== SEC24A (SEC24 family member A), Equus caballus ==

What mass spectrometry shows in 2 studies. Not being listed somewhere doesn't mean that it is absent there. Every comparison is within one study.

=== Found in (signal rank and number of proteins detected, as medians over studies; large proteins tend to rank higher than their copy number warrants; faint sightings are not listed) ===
• myofibroblasts [no. 1400 of 3200 (1 study)]
• right atrium [no. 3000 of 4800 (1 study)]
• left atrium [no. 3000 of 4500 (1 study)]
• left ventricle [no. 3100 of 4500 (1 study)]